Title: spp1 – DNA primase small subunit, Schizosaccharomyces pombe

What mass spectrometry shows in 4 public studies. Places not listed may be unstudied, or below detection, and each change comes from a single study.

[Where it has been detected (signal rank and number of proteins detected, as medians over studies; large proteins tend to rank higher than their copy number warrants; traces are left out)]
- cultured cells | #1700 of 3000 (2 studies, 1300 to 2100)

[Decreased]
- fission yeast p41-nmt1:slp1 cells grown in EMM | thiamine (3 h, slp1 repression) vs no thiamine (3 h) | 1.9x (n=4)
- Schizosaccharomyces pombe whole-cell lysates | phosphate-free medium for 12 h vs before starvation | 1.4x
- Schizosaccharomyces pombe whole-cell lysates | phosphate-free medium for 24 h vs before starvation | 1.6x